# STX17 Syntaxin 17 in Gallus gallus

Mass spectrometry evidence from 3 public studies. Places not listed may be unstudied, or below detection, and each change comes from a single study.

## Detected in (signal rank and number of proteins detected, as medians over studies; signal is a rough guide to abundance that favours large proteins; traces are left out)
  liver	no. 2200 of 5300 (1 study)
  brain	no. 3700 of 6300 (1 study)

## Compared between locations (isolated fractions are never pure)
  migrasomes (collagen) vs cell body, in Gallus gallus embryo cells: 1.6× lower (n=3)
  migrasomes (trypsin) vs cell body, in Gallus gallus embryo cells: 1.8× lower (n=2)